Zfp646, Zinc finger protein 646 in Rattus norvegicus

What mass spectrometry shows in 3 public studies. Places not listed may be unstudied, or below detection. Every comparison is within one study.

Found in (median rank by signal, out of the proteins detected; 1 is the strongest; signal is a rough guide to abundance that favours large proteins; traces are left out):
* spermatids	#1300 of 4200 (1 study)
* spermatocytes	#2000 of 4300 (1 study)
* INS-1E cells	#4300 of 10000 (1 study)
* heart primordium	#4700 of 7200 (1 study)

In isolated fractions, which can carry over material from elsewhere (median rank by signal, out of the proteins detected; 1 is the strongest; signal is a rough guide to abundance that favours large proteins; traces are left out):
* INS-1E cells, nucleus	#1400 of 9300 (1 study)

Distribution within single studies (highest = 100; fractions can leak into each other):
* fractions of INS-1E cells: nucleus 100, whole 14, membranes 11

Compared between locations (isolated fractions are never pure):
* Rattus norvegicus INS-1E cells | membrane fraction vs total lysate | 1.5-fold lower (n=3)
* Rattus norvegicus INS-1E cells | nucleus vs total lysate | 6.9-fold higher (n=3)